Title: LOC123104413 (2Fe-2S ferredoxin-type domain-containing protein) in Triticum aestivum

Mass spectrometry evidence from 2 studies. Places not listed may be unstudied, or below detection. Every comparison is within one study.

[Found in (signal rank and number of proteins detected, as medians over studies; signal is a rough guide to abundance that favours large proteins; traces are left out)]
root; rank 530 of 6100 (1 study)
leaf; rank 720 of 4100 (1 study)

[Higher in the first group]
drought (20% PEG-6000, 8 days) vs control — leaves of hydroponically grown wheat seedlings (cultivar Leningradskaya 6) — 1.3× (n=3)